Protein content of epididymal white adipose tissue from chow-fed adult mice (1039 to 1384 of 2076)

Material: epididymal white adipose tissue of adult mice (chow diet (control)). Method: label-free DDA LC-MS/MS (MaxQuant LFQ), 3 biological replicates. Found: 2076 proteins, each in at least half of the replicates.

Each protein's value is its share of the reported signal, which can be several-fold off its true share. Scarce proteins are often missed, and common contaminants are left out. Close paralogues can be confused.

Camk2d (Calcium/calmodulin-dependent protein kinase type II subunit delta) [Q6PHZ2]	65 ppm
Rpl34 (Large ribosomal subunit protein eL34) [Q9D1R9]	64 ppm
Bag3 (BAG family molecular chaperone regulator 3) [Q9JLV1]	64 ppm
H2-Q10 (H-2 class I histocompatibility antigen, Q10 alpha chain) [P01898]	64 ppm
Npepl1 (Probable aminopeptidase NPEPL1) [Q6NSR8]	64 ppm
Iars2 (Isoleucine--tRNA ligase, mitochondrial) [Q8BIJ6]	64 ppm
Tpr (Nucleoprotein TPR) [F6ZDS4]	64 ppm
Arpc3 (Actin-related protein 2/3 complex subunit 3) [Q9JM76]	64 ppm
Fech (Ferrochelatase, mitochondrial) [P22315]	64 ppm
Acp1 (Low molecular weight phosphotyrosine protein phosphatase) [Q9D358]	63 ppm
Eif3b (Eukaryotic translation initiation factor 3 subunit B) [Q8JZQ9]	63 ppm
Emc2 (ER membrane protein complex subunit 2) [Q9CRD2]	63 ppm
Eif3d (Eukaryotic translation initiation factor 3 subunit D) [O70194]	63 ppm
Eif3g (Eukaryotic translation initiation factor 3 subunit G) [Q9Z1D1]	63 ppm
Itih5 (Inter-alpha-trypsin inhibitor heavy chain H5) [Q8BJD1]	63 ppm
Krt19 (Keratin, type I cytoskeletal 19) [P19001]	63 ppm
Lims1 (LIM and senescent cell antigen-like-containing domain protein 1) [Q99JW4]	63 ppm
Ptgr3 (Prostaglandin reductase-3) [Q8BGC4]	62 ppm
Dab2 (Disabled homolog 2) [P98078]	62 ppm
Hsd17b8 ((3R)-3-hydroxyacyl-CoA dehydrogenase) [P50171]	62 ppm
Dlgap1 (Disks large-associated protein 1) [Q9D415]	62 ppm, found in 2 of 3
Sec22b (Vesicle-trafficking protein SEC22b) [O08547]	62 ppm
Vamp3 (Vesicle-associated membrane protein 3) [P63024]	62 ppm
Gamt (Guanidinoacetate N-methyltransferase) [O35969]	62 ppm
Rnase4 (Ribonuclease 4) [Q9JJH1]	62 ppm
Man2b1 (Lysosomal alpha-mannosidase) [O09159]	61 ppm
Rps26 (Small ribosomal subunit protein eS26) [P62855]	61 ppm, found in 2 of 3
Serpinf1 (Pigment epithelium-derived factor) [P97298]	61 ppm
Ambp (Protein AMBP) [Q07456]	61 ppm
Tmem205 (Transmembrane protein 205) [Q91XE8]	60 ppm
Rab18 (Ras-related protein Rab-18) [P35293]	60 ppm
Abcd2 (ATP-binding cassette sub-family D member 2) [Q61285]	60 ppm
Upf1 (Regulator of nonsense transcripts 1) [Q9EPU0]	60 ppm
Ostf1 (Osteoclast-stimulating factor 1) [Q62422]	60 ppm
Acyp2 (Acylphosphatase-2) [P56375]	60 ppm
Rgcc (Regulator of cell cycle RGCC) [Q9DBX1]	60 ppm
Rps5 (Small ribosomal subunit protein uS7) [P97461]	60 ppm
Rpl18a (Large ribosomal subunit protein eL20) [P62717]	60 ppm
C8b (Complement component C8 beta chain) [Q8BH35]	60 ppm
Itga1 (Integrin alpha-1) [Q3V3R4]	59 ppm
Aldh3a2 (Aldehyde dehydrogenase family 3 member A2) [P47740]	59 ppm
S100a9 (Protein S100-A9) [P31725]	59 ppm
Pitrm1 (Presequence protease, mitochondrial) [Q8K411]	59 ppm
Psap (Prosaposin) [Q61207]	59 ppm
Hdhd2 (Haloacid dehalogenase-like hydrolase domain-containing protein 2) [Q3UGR5]	59 ppm
Acad9 (Complex I assembly factor ACAD9, mitochondrial) [Q8JZN5]	58 ppm
Ndrg1 (Protein NDRG1) [Q62433]	58 ppm
Timm13 (Mitochondrial import inner membrane translocase subunit Tim13) [P62075]	58 ppm
Slc25a10 (Mitochondrial dicarboxylate carrier) [Q9QZD8]	58 ppm
Bola2 (BolA-like protein 2) [Q8BGS2]	58 ppm
Hsdl2 (Hydroxysteroid dehydrogenase-like protein 2) [Q2TPA8]	58 ppm
Ank1 (Ankyrin-1) [Q02357]	58 ppm
Trarg1 (Trafficking regulator of GLUT4 1) [Q8C838]	58 ppm
Cnpy4 (Protein canopy homolog 4) [Q8BQ47]	58 ppm
Ctsl (Procathepsin L) [P06797]	58 ppm
Rhoc (Rho-related GTP-binding protein RhoC) [Q62159]	58 ppm
Creld1 (Protein disulfide isomerase Creld1) [Q91XD7]	58 ppm
Cbr3 (Carbonyl reductase [NADPH] 3) [Q8K354]	57 ppm
Hacl1 (2-hydroxyacyl-CoA lyase 1) [Q9QXE0]	57 ppm
Dnm2 (Dynamin-2) [P39054]	57 ppm
Lonp1 (Lon protease homolog, mitochondrial) [Q8CGK3]	57 ppm
Btf3 (Transcription factor BTF3) [Q64152]	57 ppm
Tmpo (Lamina-associated polypeptide 2, isoforms beta/delta/epsilon/gamma) [Q61029]	57 ppm
Hnrnph2 (Heterogeneous nuclear ribonucleoprotein H2) [P70333]	57 ppm
Bcam (Basal cell adhesion molecule) [Q9R069]	57 ppm
Gm2a (Ganglioside GM2 activator) [Q60648]	56 ppm
Kif13a (Kinesin-like protein KIF13A) [Q9EQW7]	56 ppm, found in 2 of 3
Sbds (Ribosome maturation protein SBDS) [P70122]	56 ppm
Jpt1 (Jupiter microtubule associated homolog 1) [P97825]	56 ppm
Usp14 (Ubiquitin carboxyl-terminal hydrolase 14) [Q9JMA1]	56 ppm
Adsl (Adenylosuccinate lyase) [P54822]	56 ppm
Eif3f (Eukaryotic translation initiation factor 3 subunit F) [Q9DCH4]	56 ppm
Ctsc (Dipeptidyl peptidase 1) [P97821]	56 ppm
Apoc3 (Apolipoprotein C-III) [P33622]	55 ppm
Prpf19 (Pre-mRNA-processing factor 19) [Q99KP6]	55 ppm
Ndufa12 (NADH dehydrogenase [ubiquinone] 1 alpha subcomplex subunit 12) [Q7TMF3]	55 ppm
Eif4a2 (Eukaryotic initiation factor 4A-II) [P10630]	55 ppm
Ttc38 (Tetratricopeptide repeat protein 38) [A3KMP2]	55 ppm
Rps6ka3 (Ribosomal protein S6 kinase alpha-3) [P18654]	55 ppm
Myg1 (MYG1 exonuclease) [Q9JK81]	55 ppm
Ddx3x/D1Pas1 (ATP-dependent RNA helicase DDX3X) [Q62167]	55 ppm
Entpd2 (Ectonucleoside triphosphate diphosphohydrolase 2) [O55026]	55 ppm
Nnt (NAD(P) transhydrogenase, mitochondrial) [Q61941]	55 ppm
Lamp1 (Lysosome-associated membrane glycoprotein 1) [P11438]	55 ppm
Sarnp (SAP domain-containing ribonucleoprotein) [Q9D1J3]	55 ppm
Atp6v1d (V-type proton ATPase subunit D) [P57746]	55 ppm
Smoc1 (SPARC-related modular calcium-binding protein 1) [Q8BLY1]	54 ppm
Aspn (Asporin) [Q99MQ4]	54 ppm
Asrgl1 (Isoaspartyl peptidase/L-asparaginase) [Q8C0M9]	54 ppm
Uap1l1 (UDP-N-acetylhexosamine pyrophosphorylase-like protein 1) [Q3TW96]	54 ppm
Clpp (ATP-dependent Clp protease proteolytic subunit, mitochondrial) [O88696]	54 ppm
Gbp2 (Guanylate-binding protein 2) [Q9Z0E6]	54 ppm
Iglc2/Iglc3 (Ig lambda-2 chain C region) [P01844]	54 ppm
Dctn3 (Dynactin subunit 3) [Q9Z0Y1]	54 ppm
Purb (Transcriptional regulator protein Pur-beta) [O35295]	54 ppm
Snrpd3 (Small nuclear ribonucleoprotein Sm D3) [P62320]	53 ppm
C9 (Complement component C9) [P06683]	53 ppm
Sec13 (Protein SEC13 homolog) [Q9D1M0]	53 ppm
Nomo1 (BOS complex subunit NOMO1) [Q6GQT9]	53 ppm
Tapbp (Tapasin) [Q9R233]	53 ppm
Eif3h (Eukaryotic translation initiation factor 3 subunit H) [Q91WK2]	53 ppm
Acsf2 (Medium-chain acyl-CoA ligase ACSF2, mitochondrial) [Q8VCW8]	52 ppm
Cpne3 (Copine-3) [Q8BT60]	52 ppm
Ehhadh (Peroxisomal bifunctional enzyme) [Q9DBM2]	52 ppm
Jchain (Immunoglobulin J chain) [P01592]	52 ppm
Tns2 (Tensin-2) [Q8CGB6]	52 ppm
Tmem120a (Transmembrane protein 120A) [Q8C1E7]	52 ppm
Rpl13a (Large ribosomal subunit protein uL13) [P19253]	52 ppm
Eif6 (Eukaryotic translation initiation factor 6) [O55135]	52 ppm
Nras (GTPase NRas) [P08556]	52 ppm
Mtch2 (Mitochondrial carrier homolog 2) [Q791V5]	52 ppm
Rpia (Ribose-5-phosphate isomerase) [P47968]	52 ppm
Hexb (Beta-hexosaminidase subunit beta) [P20060]	51 ppm
Pgp (Glycerol-3-phosphate phosphatase) [Q8CHP8]	51 ppm
Rpn2 (Dolichyl-diphosphooligosaccharide--protein glycosyltransferase subunit 2) [Q9DBG6]	51 ppm
Pnpo (Pyridoxine-5'-phosphate oxidase) [Q91XF0]	51 ppm
Snx12 (Sorting nexin-12) [O70493]	51 ppm
Glrx5 (Glutaredoxin-related protein 5, mitochondrial) [Q80Y14]	51 ppm
Psmd2 (26S proteasome non-ATPase regulatory subunit 2) [Q8VDM4]	51 ppm
Tmed4 (Transmembrane emp24 domain-containing protein 4) [Q8R1V4]	51 ppm
Mcts1 (Malignant T-cell-amplified sequence 1) [Q9DB27]	51 ppm
Gpld1 (Phosphatidylinositol-glycan-specific phospholipase D) [O70362]	51 ppm
Sec31a (Protein transport protein Sec31A) [Q3UPL0]	51 ppm
Pts (6-pyruvoyl tetrahydrobiopterin synthase) [Q9R1Z7]	51 ppm
Ctbp1 (C-terminal-binding protein 1) [O88712]	51 ppm
Slc25a4 (ADP/ATP translocase 1) [P48962]	50 ppm
Ckap4 (Cytoskeleton-associated protein 4) [Q8BMK4]	50 ppm
Serping1 (Plasma protease C1 inhibitor) [P97290]	50 ppm
Ddb1 (DNA damage-binding protein 1) [Q3U1J4]	50 ppm
Kif5b (Kinesin-1 heavy chain) [Q61768]	50 ppm
Scd1/Scd3/Scd2 (Acyl-CoA desaturase 1) [P13516]	50 ppm, found in 2 of 3
Rpl37a (Large ribosomal subunit protein eL43) [P61514]	50 ppm, found in 2 of 3
Rps15a (Small ribosomal subunit protein uS8) [P62245]	50 ppm
Lyz2 (Lysozyme C-2) [P08905]	50 ppm
Rock2 (Rho-associated protein kinase 2) [P70336]	49 ppm
Esyt2 (Extended synaptotagmin-2) [Q3TZZ7]	49 ppm
Ptma (Prothymosin alpha) [P26350]	49 ppm
Sar1a (Small COPII coat GTPase SAR1A) [P36536]	49 ppm
Ldhd (Probable D-lactate dehydrogenase, mitochondrial) [Q7TNG8]	49 ppm
Eif4g1 (Eukaryotic translation initiation factor 4 gamma 1) [Q6NZJ6]	49 ppm
Stx7 (Syntaxin-7) [O70439]	49 ppm
Spag9 (C-Jun-amino-terminal kinase-interacting protein 4) [Q58A65]	49 ppm
Mbnl1 (Muscleblind-like protein 1) [Q9JKP5]	49 ppm
Sdf2l1 (Stromal cell-derived factor 2-like protein 1) [Q9ESP1]	48 ppm
Nsf (Vesicle-fusing ATPase) [P46460]	48 ppm
Sgcb (Beta-sarcoglycan) [P82349]	48 ppm
Mfap5 (Microfibrillar-associated protein 5) [Q9QZJ6]	48 ppm
Pmpca (Mitochondrial-processing peptidase subunit alpha) [Q9DC61]	48 ppm
Dctn1 (Dynactin subunit 1) [O08788]	48 ppm
Kctd12 (BTB/POZ domain-containing protein KCTD12) [Q6WVG3]	48 ppm
Fkbp9 (Peptidyl-prolyl cis-trans isomerase FKBP9) [Q9Z247]	48 ppm
Lsp1 (Lymphocyte-specific protein 1) [P19973]	48 ppm
Cd5l (CD5 antigen-like) [Q9QWK4]	48 ppm
Flnb (Filamin-B) [Q80X90]	47 ppm
Nploc4 (Nuclear protein localization protein 4 homolog) [P60670]	47 ppm
Ddah1 (N(G),N(G)-dimethylarginine dimethylaminohydrolase 1) [Q9CWS0]	47 ppm
Gng12 (Guanine nucleotide-binding protein G(I)/G(S)/G(O) subunit gamma-12) [Q9DAS9]	47 ppm
Napg (Gamma-soluble NSF attachment protein) [Q9CWZ7]	47 ppm
Yars1 (Tyrosine--tRNA ligase, cytoplasmic) [Q91WQ3]	47 ppm
Cnpy3 (Protein canopy homolog 3) [Q9DAU1]	47 ppm
Impdh2 (Inosine-5'-monophosphate dehydrogenase 2) [P24547]	47 ppm
Vasp (Vasodilator-stimulated phosphoprotein) [P70460]	46 ppm
Ubqln2 (Ubiquilin-2) [Q9QZM0]	46 ppm
Snrpd2 (Small nuclear ribonucleoprotein Sm D2) [P62317]	46 ppm
Vps13c (Intermembrane lipid transfer protein VPS13C) [Q8BX70]	46 ppm
Pmm2 (Phosphomannomutase 2) [Q9Z2M7]	46 ppm
Dpt (Dermatopontin) [Q9QZZ6]	46 ppm
Capn1 (Calpain-1 catalytic subunit) [O35350]	46 ppm
Acp5 (Tartrate-resistant acid phosphatase type 5) [Q05117]	46 ppm
Pofut1 (GDP-fucose protein O-fucosyltransferase 1) [Q91ZW2]	46 ppm
Pfdn2 (Prefoldin subunit 2) [O70591]	46 ppm
Cope (Coatomer subunit epsilon) [O89079]	46 ppm
Npepps (Puromycin-sensitive aminopeptidase) [Q11011]	45 ppm
Ctps2 (CTP synthase 2) [P70303]	45 ppm
Rab5b (Ras-related protein Rab-5B) [P61021]	45 ppm
Dpp3 (Dipeptidyl peptidase 3) [Q99KK7]	45 ppm
P01638 (Ig kappa chain V-V region L6)	45 ppm
Serpind1 (Heparin cofactor 2) [P49182]	45 ppm
Pcbp2 (Poly(rC)-binding protein 2) [Q61990]	45 ppm
Ehd3 (EH domain-containing protein 3) [Q9QXY6]	45 ppm
Rab8b (Ras-related protein Rab-8B) [P61028]	45 ppm
Hp1bp3 (Heterochromatin protein 1-binding protein 3) [Q3TEA8]	44 ppm
Ppp1cb (Serine/threonine-protein phosphatase PP1-beta catalytic subunit) [P62141]	44 ppm
P18528 (Ig heavy chain V region 6.96)	44 ppm
Rps29 (Small ribosomal subunit protein uS14) [P62274]	44 ppm, found in 2 of 3
Rbbp7 (Histone-binding protein RBBP7) [Q60973]	44 ppm
Eci2 (Enoyl-CoA delta isomerase 2) [Q9WUR2]	44 ppm
Serpinb1a (Leukocyte elastase inhibitor A) [Q9D154]	44 ppm
Pin1 (Peptidyl-prolyl cis-trans isomerase NIMA-interacting 1) [Q9QUR7]	44 ppm
Srsf5 (Serine/arginine-rich splicing factor 5) [O35326]	44 ppm
Rtn3 (Reticulon-3) [Q9ES97]	44 ppm
Nutf2 (Nuclear transport factor 2) [P61971]	43 ppm
Anpep (Aminopeptidase N) [P97449]	43 ppm
Ssb (Lupus La protein homolog) [P32067]	43 ppm
Atp1a2 (Sodium/potassium-transporting ATPase subunit alpha-2) [Q6PIE5]	43 ppm
Galm (Galactose mutarotase) [Q8K157]	43 ppm
Ppm1a (Protein phosphatase 1A) [P49443]	43 ppm
Lpgat1 (Acyl-CoA:lysophosphatidylglycerol acyltransferase 1) [Q91YX5]	43 ppm
Glg1 (Golgi apparatus protein 1) [Q61543]	43 ppm
Ctsh (Pro-cathepsin H) [P49935]	43 ppm
Hspa2 (Heat shock-related 70 kDa protein 2) [P17156]	43 ppm
Rtn4 (Reticulon-4) [Q99P72]	43 ppm
Cyp4b1 (Cytochrome P450 4B1) [Q64462]	43 ppm
C8g (Complement component C8 gamma chain) [Q8VCG4]	43 ppm
Cox7b (Cytochrome c oxidase subunit 7B, mitochondrial) [P56393]	42 ppm
Snap23 (Synaptosomal-associated protein 23) [O09044]	42 ppm
Atg3 (Ubiquitin-like-conjugating enzyme ATG3) [Q9CPX6]	42 ppm
Ckm (Creatine kinase M-type) [P07310]	42 ppm
Sec23a (Protein transport protein Sec23A) [Q01405]	42 ppm
Tollip (Toll-interacting protein) [Q9QZ06]	42 ppm
Rhog (Rho-related GTP-binding protein RhoG) [P84096]	42 ppm
Cryl1 (Lambda-crystallin homolog) [Q99KP3]	42 ppm
Actr1b (Beta-centractin) [Q8R5C5]	42 ppm
Psmd3 (26S proteasome non-ATPase regulatory subunit 3) [P14685]	42 ppm
Dync1li1 (Cytoplasmic dynein 1 light intermediate chain 1) [Q8R1Q8]	42 ppm
Sardh (Sarcosine dehydrogenase, mitochondrial) [Q99LB7]	41 ppm
Lamtor1 (Ragulator complex protein LAMTOR1) [Q9CQ22]	41 ppm
Lman1 (Protein ERGIC-53) [Q9D0F3]	41 ppm
Gstt2 (Glutathione S-transferase theta-2) [Q61133]	41 ppm
Prkar1a (cAMP-dependent protein kinase type I-alpha regulatory subunit) [Q9DBC7]	41 ppm
Aars1 (Alanine--tRNA ligase, cytoplasmic) [Q8BGQ7]	41 ppm
Plod3 (Multifunctional procollagen lysine hydroxylase and glycosyltransferase LH3) [Q9R0E1]	41 ppm
Letm1 (Mitochondrial proton/calcium exchanger protein) [Q9Z2I0]	41 ppm
Nagk (N-acetyl-D-glucosamine kinase) [Q9QZ08]	41 ppm
Nt5c (5'(3')-deoxyribonucleotidase, cytosolic type) [Q9JM14]	41 ppm
Igkv9-120 (Immunoglobulin kappa chain variable 9-120) [P01639]	40 ppm
Fth1 (Ferritin heavy chain) [P09528]	40 ppm
Eepd1 (Endonuclease/exonuclease/phosphatase family domain-containing protein 1) [Q3TGW2]	40 ppm
Dtd2 (D-aminoacyl-tRNA deacylase 2) [Q8BHA3]	40 ppm
Aebp1 (Adipocyte enhancer-binding protein 1) [Q640N1]	40 ppm
Mdp1 (Magnesium-dependent phosphatase 1) [Q9D967]	40 ppm
Aimp1 (Aminoacyl tRNA synthase complex-interacting multifunctional protein 1) [P31230]	40 ppm
Hnrnpf (Heterogeneous nuclear ribonucleoprotein F) [Q9Z2X1]	40 ppm
H2-Ab1 (H-2 class II histocompatibility antigen, A beta chain) [P14483]	40 ppm
Metap2 (Methionine aminopeptidase 2) [O08663]	40 ppm
Ppp1r2 (Protein phosphatase inhibitor 2) [Q9DCL8]	40 ppm
Eif1 (Eukaryotic translation initiation factor 1) [P48024]	40 ppm
Timm10 (Mitochondrial import inner membrane translocase subunit Tim10) [P62073]	40 ppm
Ybx1 (Y-box-binding protein 1) [P62960]	39 ppm
Sgcd (Delta-sarcoglycan) [P82347]	39 ppm
Mri1 (Methylthioribose-1-phosphate isomerase) [Q9CQT1]	39 ppm
Fubp1 (Far upstream element-binding protein 1) [Q91WJ8]	39 ppm
Xpnpep1 (Xaa-Pro aminopeptidase 1) [Q6P1B1]	39 ppm
Tor1aip2 (Torsin-1A-interacting protein 2) [Q8BYU6]	39 ppm
Slc3a2 (Amino acid transporter heavy chain SLC3A2) [P10852]	39 ppm
Cbx3 (Chromobox protein homolog 3) [P23198]	39 ppm
Alcam (CD166 antigen) [Q61490]	39 ppm
Uso1 (General vesicular transport factor p115) [Q9Z1Z0]	39 ppm
Prep (Prolyl endopeptidase) [Q9QUR6]	39 ppm
Galnt2 (Polypeptide N-acetylgalactosaminyltransferase 2) [Q6PB93]	39 ppm
Gpx7 (Glutathione peroxidase 7) [Q99LJ6]	39 ppm
Twf1 (Twinfilin-1) [Q91YR1]	39 ppm
Ufc1 (Ubiquitin-fold modifier-conjugating enzyme 1) [Q9CR09]	38 ppm
Srm (Spermidine synthase) [Q64674]	38 ppm
Nucb2 (Nucleobindin-2) [P81117]	38 ppm
Bin1 (Myc box-dependent-interacting protein 1) [O08539]	38 ppm
Psph (Phosphoserine phosphatase) [Q99LS3]	38 ppm
Hgs (Hepatocyte growth factor-regulated tyrosine kinase substrate) [Q99LI8]	38 ppm
Pfdn1 (Prefoldin subunit 1) [Q9CWM4]	38 ppm
Lin7c (Protein lin-7 homolog C) [O88952]	38 ppm
S100a4 (Protein S100-A4) [P07091]	38 ppm
Cops8 (COP9 signalosome complex subunit 8) [Q8VBV7]	38 ppm
Tnks1bp1 (182 kDa tankyrase-1-binding protein) [P58871]	38 ppm
Cox17 (Cytochrome c oxidase copper chaperone) [P56394]	38 ppm
Gstm5 (Glutathione S-transferase Mu 5) [P48774]	38 ppm
Nln (Neurolysin, mitochondrial) [Q91YP2]	38 ppm
Dpp4 (Dipeptidyl peptidase 4) [P28843]	37 ppm
Ppp6c (Serine/threonine-protein phosphatase 6 catalytic subunit) [Q9CQR6]	37 ppm
Picalm (Phosphatidylinositol-binding clathrin assembly protein) [Q7M6Y3]	37 ppm
Ang (Angiogenin) [P21570]	37 ppm
Dhrs11 (Dehydrogenase/reductase SDR family member 11) [Q3U0B3]	37 ppm
Guk1 (Guanylate kinase) [Q64520]	37 ppm
Map2k1 (Dual specificity mitogen-activated protein kinase kinase 1) [P31938]	37 ppm
Cygb (Cytoglobin) [Q9CX80]	37 ppm
Sub1 (Activated RNA polymerase II transcriptional coactivator p15) [P11031]	37 ppm
Mtatp8 (ATP synthase F(0) complex subunit 8) [P03930]	37 ppm
Tbl2 (Transducin beta-like protein 2) [Q9R099]	37 ppm
Itpa (Inosine triphosphate pyrophosphatase) [Q9D892]	37 ppm
Fat3 (Protocadherin Fat 3) [Q8BNA6]	37 ppm
Get3 (ATPase GET3) [O54984]	37 ppm
Ndufc2 (NADH dehydrogenase [ubiquinone] 1 subunit C2) [Q9CQ54]	37 ppm
Napa (Alpha-soluble NSF attachment protein) [Q9DB05]	36 ppm
Sfxn3 (Sideroflexin-3) [Q91V61]	36 ppm
Ruvbl2 (RuvB-like 2) [Q9WTM5]	36 ppm
Copb1 (Coatomer subunit beta) [Q9JIF7]	36 ppm
Eif4b (Eukaryotic translation initiation factor 4B) [Q8BGD9]	36 ppm
Atp2a1 (Sarcoplasmic/endoplasmic reticulum calcium ATPase 1) [Q8R429]	36 ppm
Abce1 (ATP-binding cassette sub-family E member 1) [P61222]	36 ppm
Phyhd1 (Phytanoyl-CoA dioxygenase domain-containing protein 1) [Q9DB26]	36 ppm
Celf2 (CUGBP Elav-like family member 2) [Q9Z0H4]	36 ppm
Cnn3 (Calponin-3) [Q9DAW9]	36 ppm
Gcsh (Glycine cleavage system H protein, mitochondrial) [Q91WK5]	36 ppm
Rae1 (mRNA export factor) [Q8C570]	35 ppm
Appl1 (DCC-interacting protein 13-alpha) [Q8K3H0]	35 ppm
Emc1 (ER membrane protein complex subunit 1) [Q8C7X2]	35 ppm
Fam136a (Protein FAM136A) [Q9CR98]	35 ppm
Susd2 (Sushi domain-containing protein 2) [Q9DBX3]	35 ppm
Bcl2l13 (Bcl-2-like protein 13) [P59017]	35 ppm
Hnmt (Histamine N-methyltransferase) [Q91VF2]	35 ppm
Caprin1 (Caprin-1) [Q60865]	35 ppm
Lman2 (Vesicular integral-membrane protein VIP36) [Q9DBH5]	35 ppm
Gna11 (Guanine nucleotide-binding protein subunit alpha-11) [P21278]	35 ppm
Opa1 (Dynamin-like GTPase OPA1, mitochondrial) [P58281]	35 ppm
Vars1 (Valine--tRNA ligase) [Q9Z1Q9]	35 ppm
Snrpd1 (Small nuclear ribonucleoprotein Sm D1) [P62315]	35 ppm
Trim28 (Transcription intermediary factor 1-beta) [Q62318]	35 ppm
Hcls1 (Hematopoietic lineage cell-specific protein) [P49710]	35 ppm
Tecr (Very-long-chain enoyl-CoA reductase) [Q9CY27]	35 ppm
Eif3c (Eukaryotic translation initiation factor 3 subunit C) [Q8R1B4]	34 ppm
Gnb4 (Guanine nucleotide-binding protein subunit beta-4) [P29387]	34 ppm
Nudcd2 (NudC domain-containing protein 2) [Q9CQ48]	34 ppm
Ndufb8 (NADH dehydrogenase [ubiquinone] 1 beta subcomplex subunit 8, mitochondrial) [Q9D6J5]	34 ppm
Rpl27a (Large ribosomal subunit protein uL15) [P14115]	34 ppm
Adss2 (Adenylosuccinate synthetase isozyme 2) [P46664]	34 ppm
Fcgrt (IgG receptor FcRn large subunit p51) [Q61559]	34 ppm
Flot1 (Flotillin-1) [O08917]	34 ppm
Vwf (von Willebrand factor) [Q8CIZ8]	34 ppm
Ndufv3 (NADH dehydrogenase [ubiquinone] flavoprotein 3, mitochondrial) [Q8BK30]	34 ppm
Csde1 (Cold shock domain-containing protein E1) [Q91W50]	34 ppm
Rpl36 (Large ribosomal subunit protein eL36) [P47964]	34 ppm
Brk1 (Protein BRICK1) [Q91VR8]	34 ppm
Copg1 (Coatomer subunit gamma-1) [Q9QZE5]	34 ppm
Wdr77 (Methylosome protein WDR77) [Q99J09]	34 ppm
Dcps (m7GpppX diphosphatase) [Q9DAR7]	34 ppm
Pgm2 (Phosphopentomutase) [Q7TSV4]	34 ppm
Apool (MICOS complex subunit Mic27) [Q78IK4]	33 ppm
Mia3 (Transport and Golgi organization protein 1 homolog) [Q8BI84]	33 ppm, found in 2 of 3
Ahcyl1 (S-adenosylhomocysteine hydrolase-like protein 1) [Q80SW1]	33 ppm
Dazap1 (DAZ-associated protein 1) [Q9JII5]	33 ppm
Pex19 (Peroxisomal biogenesis factor 19) [Q8VCI5]	33 ppm
S100a8 (Protein S100-A8) [P27005]	33 ppm
Metap1 (Methionine aminopeptidase 1) [Q8BP48]	33 ppm
Eif3j1/Eif3j2 (Eukaryotic translation initiation factor 3 subunit J-A) [Q3UGC7]	33 ppm
Isyna1 (Inositol-3-phosphate synthase 1) [Q9JHU9]	33 ppm
Snrpf (Small nuclear ribonucleoprotein F) [P62307]	33 ppm
Ptpmt1 (Phosphatidylglycerophosphatase and protein-tyrosine phosphatase 1) [Q66GT5]	33 ppm, found in 2 of 3
Clip1 (CAP-Gly domain-containing linker protein 1) [Q922J3]	33 ppm
Dcaf8 (DDB1- and CUL4-associated factor 8) [Q8N7N5]	33 ppm
C5 (Complement C5) [P06684]	33 ppm
Shmt2 (Serine hydroxymethyltransferase, mitochondrial) [Q9CZN7]	33 ppm
Dgat1 (Diacylglycerol O-acyltransferase 1) [Q9Z2A7]	32 ppm, found in 2 of 3
Vps26a (Vacuolar protein sorting-associated protein 26A) [P40336]	32 ppm
Srsf7 (Serine/arginine-rich splicing factor 7) [Q8BL97]	32 ppm
Rad23b (UV excision repair protein RAD23 homolog B) [P54728]	32 ppm
Tma7 (Translation machinery-associated protein 7) [Q8K003]	32 ppm
Ppp1r1a (Protein phosphatase 1 regulatory subunit 1A) [Q9ERT9]	32 ppm